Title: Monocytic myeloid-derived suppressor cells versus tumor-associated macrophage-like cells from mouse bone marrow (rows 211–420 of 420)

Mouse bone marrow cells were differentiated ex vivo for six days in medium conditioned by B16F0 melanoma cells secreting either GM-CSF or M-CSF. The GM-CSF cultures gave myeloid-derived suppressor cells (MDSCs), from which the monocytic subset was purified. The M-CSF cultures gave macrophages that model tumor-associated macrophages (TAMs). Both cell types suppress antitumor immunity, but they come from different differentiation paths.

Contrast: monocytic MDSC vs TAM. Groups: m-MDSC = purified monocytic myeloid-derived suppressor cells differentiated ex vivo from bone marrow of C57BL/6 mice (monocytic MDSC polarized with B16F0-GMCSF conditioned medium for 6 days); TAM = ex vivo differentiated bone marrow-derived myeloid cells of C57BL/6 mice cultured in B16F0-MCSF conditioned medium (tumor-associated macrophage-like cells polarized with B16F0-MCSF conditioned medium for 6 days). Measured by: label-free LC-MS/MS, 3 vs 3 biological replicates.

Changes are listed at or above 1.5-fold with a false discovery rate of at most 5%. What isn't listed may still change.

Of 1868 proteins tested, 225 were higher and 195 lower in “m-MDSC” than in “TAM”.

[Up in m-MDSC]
gene name,description,factor,same direction in,q
Anxa11,Annexin A11,4x,3/3,0.002
Postn,Periostin,3.9x,3/3,0.02
Cul5,Cullin-5,3.9x,3/3,0.03
Prdx6,Peroxiredoxin-6,3.9x,3/3,0.004
Hk2,Hexokinase-2,3.8x,3/3,0.04
Dbi,Acyl-CoA-binding protein,3.8x,3/3,0.02
Syk,Tyrosine-protein kinase SYK,3.8x,3/3,0.002
Pak2,Serine/threonine-protein kinase PAK 2,3.8x,3/3,0.006
Fdps,Farnesyl pyrophosphate synthase,3.7x,3/3,0.03
Npepps,Puromycin-sensitive aminopeptidase,3.7x,3/3,0.002
Tomm34,Mitochondrial import receptor subunit TOM34,3.7x,3/3,0.03
Ass1,Argininosuccinate synthase,3.7x,3/3,0.04
Api5,Apoptosis inhibitor 5,3.6x,3/3,0.007
Gpd1l,Glycerol-3-phosphate dehydrogenase 1-like protein,3.6x,3/3,0.02
H2az1,Histone H2A.Z,3.5x,3/3,0.01
Arrb2,Beta-arrestin-2,3.5x,3/3,0.02
Tkt,Transketolase,3.4x,3/3,0.004
Ifitm2,Interferon-induced transmembrane protein 2,3.4x,3/3,0.05
Hmgb1,High mobility group protein B1,3.3x,3/3,0.004
Ptpn1,Tyrosine-protein phosphatase non-receptor type 1,3.3x,3/3,0.01
Tnfaip8,Tumor necrosis factor alpha-induced protein 8,3.2x,3/3,0.01
Coro1a,Coronin-1A,3.2x,3/3,0.002
Glrx,Glutaredoxin-1,3.2x,3/3,0.003
Rsu1,Ras suppressor protein 1,3.2x,3/3,0.05
Gda,Guanine deaminase,3.2x,3/3,0.004
Mrpl2,Large ribosomal subunit protein uL2m,3.2x,3/3,0.02
Bin2,Bridging integrator 2,3.2x,3/3,0.004
Plbd1,Phospholipase B-like 1,3.2x,3/3,0.03
Pfn1,Profilin-1,3.1x,3/3,0.008
Ezr,Ezrin,3x,3/3,0.003
Myl12b,Myosin regulatory light chain 12B,3x,3/3,0.004
Ubr4,E3 ubiquitin-protein ligase UBR4,3x,3/3,0.05
Phgdh,D-3-phosphoglycerate dehydrogenase,3x,3/3,0.03
Purb,Transcriptional regulator protein Pur-beta,3x,3/3,0.03
Gpi,Glucose-6-phosphate isomerase,3x,3/3,0.002
Calm1,Calmodulin-1,2.9x,3/3,0.03
Psme3,Proteasome activator complex subunit 3,2.9x,3/3,0.03
Gstm1,Glutathione S-transferase Mu 1,2.9x,3/3,0.02
Parp1,Poly [ADP-ribose] polymerase 1,2.9x,3/3,0.01
Nrbp1,Nuclear receptor-binding protein,2.9x,3/3,0.02
G6pdx,Glucose-6-phosphate 1-dehydrogenase X,2.9x,3/3,0.007
Stk26,Serine/threonine-protein kinase 26,2.8x,3/3,0.009
Ryr1,Ryanodine receptor 1,2.8x,3/3,0.04
Tes,Testin,2.8x,3/3,0.03
Ndufs1,"NADH-ubiquinone oxidoreductase 75 kDa subunit, mitochondrial",2.8x,3/3,0.009
Eif5a,Eukaryotic translation initiation factor 5A-1,2.8x,3/3,0.02
Dazap1,DAZ-associated protein 1,2.7x,3/3,0.02
Cpne1,Copine-1,2.7x,3/3,0.03
Anxa1,Annexin A1,2.7x,3/3,0.02
Mrpl12,Large ribosomal subunit protein bL12m,2.7x,3/3,0.009
Acly,ATP-citrate synthase,2.7x,3/3,0.005
Gfus,GDP-L-fucose synthase,2.7x,3/3,0.02
Myh9,Myosin-9,2.7x,3/3,0.008
Anxa3,Annexin A3,2.7x,3/3,0.02
Lamtor3,Ragulator complex protein LAMTOR3,2.7x,3/3,0.008
Cd47,Leukocyte surface antigen CD47,2.7x,3/3,0.004
Cfl1,Cofilin-1,2.7x,3/3,0.01
Sh3bgrl3,SH3 domain-binding glutamic acid-rich-like protein 3,2.6x,3/3,0.05
Sri,Sorcin,2.6x,3/3,0.01
Padi4,Protein-arginine deiminase type-4,2.6x,3/3,0.03
Gmfg,Glia maturation factor gamma,2.6x,3/3,0.004
Fis1,Mitochondrial fission 1 protein,2.6x,3/3,0.04
Ostf1,Osteoclast-stimulating factor 1,2.6x,3/3,0.009
Eno1,Alpha-enolase,2.6x,3/3,0.008
Ckap4,Cytoskeleton-associated protein 4,2.5x,3/3,0.04
Pnp,Purine nucleoside phosphorylase,2.5x,3/3,0.03
Park7,Parkinson disease protein 7 homolog,2.5x,3/3,0.03
Dnajc8,DnaJ homolog subfamily C member 8,2.5x,3/3,0.02
Samhd1,Deoxynucleoside triphosphate triphosphohydrolase SAMHD1,2.5x,3/3,0.02
Dars1,"Aspartate--tRNA ligase, cytoplasmic",2.5x,3/3,0.006
Atp2a3,Sarcoplasmic/endoplasmic reticulum calcium ATPase 3,2.5x,3/3,0.04
Arhgap1,Rho GTPase-activating protein 1,2.5x,3/3,0.01
Hck,Tyrosine-protein kinase HCK,2.5x,3/3,0.05
Dbnl,Drebrin-like protein,2.5x,3/3,0.01
Ywhaz,14-3-3 protein zeta/delta,2.4x,3/3,0.006
Stk4,Serine/threonine-protein kinase 4,2.4x,3/3,0.03
Dock10,Dedicator of cytokinesis protein 10,2.4x,3/3,0.05
Hars1,"Histidine--tRNA ligase, cytoplasmic",2.4x,3/3,0.03
Nherf1,Na(+)/H(+) exchange regulatory cofactor NHE-RF1,2.4x,3/3,0.01
Fmnl1,Formin-like protein 1,2.4x,3/3,0.01
Ppp6c,Serine/threonine-protein phosphatase 6 catalytic subunit,2.4x,3/3,0.05
Apobr,Apolipoprotein B receptor,2.4x,3/3,0.02
Syne1,Nesprin-1,2.4x,3/3,0.02
Rab44,Ras-related protein Rab-44,2.4x,3/3,0.02
Pgm1,Phosphoglucomutase-1,2.3x,3/3,0.02
Stxbp2,Syntaxin-binding protein 2,2.3x,3/3,0.01
Dock2,Dedicator of cytokinesis protein 2,2.3x,3/3,0.04
Pcbp1,Poly(rC)-binding protein 1,2.3x,3/3,0.02
Mapk14,Mitogen-activated protein kinase 14,2.3x,3/3,0.04
Lcp1,Plastin-2,2.3x,3/3,0.01
Retnlg,Resistin-like gamma,2.3x,3/3,0.03
Myh6,Myosin-6,2.3x,3/3,0.03
Gapdh,Glyceraldehyde-3-phosphate dehydrogenase,2.3x,3/3,0.01
Man2a1,Alpha-mannosidase 2,2.3x,3/3,0.05
Add3,Gamma-adducin,2.2x,3/3,0.02
Ehd1,EH domain-containing protein 1,2.2x,3/3,0.03
Napsa,Napsin-A,2.2x,3/3,0.05
Impa1,Inositol monophosphatase 1,2.2x,3/3,0.02
Pgd,"6-phosphogluconate dehydrogenase, decarboxylating",2.2x,3/3,0.03
Rnpep,Aminopeptidase B,2.1x,3/3,0.03
Myl6,Myosin light polypeptide 6,2.1x,3/3,0.01
Pfkl,"ATP-dependent 6-phosphofructokinase, liver type",2.1x,3/3,0.03
Wipf1,WAS/WASL-interacting protein family member 1,2.1x,3/3,0.03
Arf1,ADP-ribosylation factor 1,2.1x,3/3,0.01
Macroh2a1,Core histone macro-H2A.1,2.1x,3/3,0.02
Ptbp3,Polypyrimidine tract-binding protein 3,2.1x,3/3,0.03
Xab2,Pre-mRNA-splicing factor SYF1,2x,3/3,0.04
Ak2,"Adenylate kinase 2, mitochondrial",2x,3/3,0.04
Cpne3,Copine-3,2x,3/3,0.01
Itgb2,Integrin beta-2,2x,3/3,0.04
Itgam,Integrin alpha-M,2x,3/3,0.03
Rhoa,Transforming protein RhoA,2x,3/3,0.02
Otub1,Ubiquitin thioesterase OTUB1,1.9x,3/3,0.05
Lasp1,LIM and SH3 domain protein 1,1.9x,3/3,0.01
Eif4b,Eukaryotic translation initiation factor 4B,1.9x,3/3,0.05
Il16,Pro-interleukin-16,1.9x,3/3,0.03
Dnm2,Dynamin-2,1.9x,3/3,0.03
Aldoa,Fructose-bisphosphate aldolase A,1.9x,3/3,0.03
Wdr1,WD repeat-containing protein 1,1.8x,3/3,0.04
Tmod3,Tropomodulin-3,1.8x,3/3,0.04
Twf2,Twinfilin-2,1.8x,3/3,0.03
Atox1,Copper transport protein ATOX1,1.7x,3/3,0.05
Gclm,Glutamate--cysteine ligase regulatory subunit,1.7x,3/3,0.04

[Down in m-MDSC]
gene name,protein,factor,same direction in,q
Lrp1,Prolow-density lipoprotein receptor-related protein 1,3.9x,3/3,0.002
Dab2,Disabled homolog 2,3.8x,3/3,0.01
Oat,"Ornithine aminotransferase, mitochondrial",3.8x,3/3,0.03
Rap2b,Ras-related protein Rap-2b,3.8x,3/3,0.03
Vat1,Synaptic vesicle membrane protein VAT-1 homolog,3.8x,3/3,0.005
Acat1,"Acetyl-CoA acetyltransferase, mitochondrial",3.7x,3/3,0.01
Pi4ka,Phosphatidylinositol 4-kinase alpha,3.7x,3/3,0.006
Atxn10,Ataxin-10,3.6x,3/3,0.008
Ctsl,Procathepsin L,3.5x,3/3,0.04
Esyt1,Extended synaptotagmin-1,3.4x,3/3,0.003
Bin1,Myc box-dependent-interacting protein 1,3.4x,3/3,0.008
Pdxdc1,Pyridoxal-dependent decarboxylase domain-containing protein 1,3.4x,3/3,0.04
Wnk1,Serine/threonine-protein kinase WNK1,3.4x,3/3,0.009
Sptlc2,Serine palmitoyltransferase 2,3.4x,3/3,0.05
Lgals1,Galectin-1,3.4x,3/3,0.006
Atp6v1h,V-type proton ATPase subunit H,3.4x,3/3,0.01
Lgals9,Galectin-9,3.4x,3/3,0.008
Vim,Vimentin,3.4x,3/3,0.01
Atp6v1c1,V-type proton ATPase subunit C 1,3.3x,3/3,0.03
Creg1,Protein CREG1,3.3x,3/3,0.01
Sdhb,"Succinate dehydrogenase [ubiquinone] iron-sulfur subunit, mitochondrial",3.3x,3/3,0.02
Mpeg1,Macrophage-expressed gene 1 protein,3.3x,3/3,0.01
Lpxn,Leupaxin,3.3x,3/3,0.05
Vwa5a,von Willebrand factor A domain-containing protein 5A,3.3x,3/3,0.03
Msr1,Macrophage scavenger receptor types I and II,3.3x,3/3,0.02
Mthfd2,"Bifunctional methylenetetrahydrofolate dehydrogenase/cyclohydrolase, mitochondrial",3.1x,3/3,0.03
Siglec1,Sialoadhesin,3x,3/3,0.02
Ehd4,EH domain-containing protein 4,3x,3/3,0.01
Akr1a1,Aldo-keto reductase family 1 member A1,3x,3/3,0.01
Dpp7,Dipeptidyl peptidase 2,3x,3/3,0.04
Asah1,Acid ceramidase,3x,3/3,0.01
Osbpl8,Oxysterol-binding protein-related protein 8,3x,3/3,0.02
Nrp1,Neuropilin-1,3x,3/3,0.04
Snx1,Sorting nexin-1,2.9x,3/3,0.008
Slc25a4,ADP/ATP translocase 1,2.9x,3/3,0.03
Atp5mg,"ATP synthase F(0) complex subunit g, mitochondrial",2.9x,3/3,0.02
Atp1a1,Sodium/potassium-transporting ATPase subunit alpha-1,2.9x,3/3,0.01
Etfb,Electron transfer flavoprotein subunit beta,2.8x,3/3,0.03
Fkbp2,Peptidyl-prolyl cis-trans isomerase FKBP2,2.8x,3/3,0.02
Sirpa,Tyrosine-protein phosphatase non-receptor type substrate 1,2.8x,3/3,0.01
Trap1,"Heat shock protein 75 kDa, mitochondrial",2.7x,3/3,0.009
Lamp2,Lysosome-associated membrane glycoprotein 2,2.7x,3/3,0.01
Pcna,Proliferating cell nuclear antigen,2.7x,3/3,0.03
Eno2,Gamma-enolase,2.7x,3/3,0.02
Tars3,"Threonine--tRNA ligase 2, cytoplasmic",2.7x,3/3,0.02
G3bp2,Ras GTPase-activating protein-binding protein 2,2.7x,3/3,0.04
Lrrc25,Leucine-rich repeat-containing protein 25,2.7x,3/3,0.02
Grn,Progranulin,2.6x,3/3,0.01
Anxa4,Annexin A4,2.6x,3/3,0.01
Slc25a13,"Electrogenic aspartate/glutamate antiporter SLC25A13, mitochondrial",2.6x,3/3,0.02
Etfa,"Electron transfer flavoprotein subunit alpha, mitochondrial",2.6x,3/3,0.01
Tufm,"Elongation factor Tu, mitochondrial",2.6x,3/3,0.02
Hadh,"Hydroxyacyl-coenzyme A dehydrogenase, mitochondrial",2.5x,3/3,0.02
Hsd17b10,3-hydroxyacyl-CoA dehydrogenase type-2,2.5x,3/3,0.02
Cyb5r3,NADH-cytochrome b5 reductase 3,2.5x,3/3,0.04
Hexa,Beta-hexosaminidase subunit alpha,2.5x,3/3,0.05
Atp5me,"ATP synthase F(0) complex subunit e, mitochondrial",2.5x,3/3,0.02
Pdxk,Pyridoxal kinase,2.5x,3/3,0.04
Pck2,"Phosphoenolpyruvate carboxykinase [GTP], mitochondrial",2.5x,3/3,0.03
Erp29,Endoplasmic reticulum resident protein 29,2.5x,3/3,0.008
Tjp1,Tight junction protein 1,2.4x,3/3,0.006
Atp5mf,"ATP synthase F(0) complex subunit f, mitochondrial",2.3x,3/3,0.05
Gla,Alpha-galactosidase A,2.3x,3/3,0.04
Vdac1,Non-selective voltage-gated ion channel VDAC1,2.3x,3/3,0.04
Glud1,"Glutamate dehydrogenase 1, mitochondrial",2.3x,3/3,0.02
Stom,Stomatin,2.3x,3/3,0.02
Acaa1a,"3-ketoacyl-CoA thiolase A, peroxisomal",2.3x,3/3,0.03
Snx5,Sorting nexin-5,2.2x,3/3,0.03
Smc4,Structural maintenance of chromosomes protein 4,2.2x,3/3,0.02
Flot1,Flotillin-1,2.2x,3/3,0.02
Oxct1,"Succinyl-CoA:3-ketoacid coenzyme A transferase 1, mitochondrial",2.2x,3/3,0.03
Prkar1a,cAMP-dependent protein kinase type I-alpha regulatory subunit,2.2x,3/3,0.03
Mpp1,55 kDa erythrocyte membrane protein,2.2x,3/3,0.02
Nsf,Vesicle-fusing ATPase,2.2x,3/3,0.01
Lamp1,Lysosome-associated membrane glycoprotein 1,2.1x,3/3,0.02
Asph,Aspartyl/asparaginyl beta-hydroxylase,2.1x,3/3,0.03
Atp6v1a,V-type proton ATPase catalytic subunit A,2.1x,3/3,0.04
Itgb1,Integrin beta-1,2.1x,3/3,0.02
Npc2,NPC intracellular cholesterol transporter 2,2.1x,3/3,0.02
Hmox2,Heme oxygenase 2,2x,3/3,0.03
Cndp2,Cytosolic non-specific dipeptidase,2x,3/3,0.05
Lgals3,Galectin-3,2x,3/3,0.02
Plec,Plectin,2x,3/3,0.02
Cs,"Citrate synthase, mitochondrial",2x,3/3,0.05
Slc25a12,"Electrogenic aspartate/glutamate antiporter SLC25A12, mitochondrial",1.8x,3/3,0.05
Esd,S-formylglutathione hydrolase,1.8x,3/3,0.05
Rplp1,Large ribosomal subunit protein P1,1.7x,3/3,0.05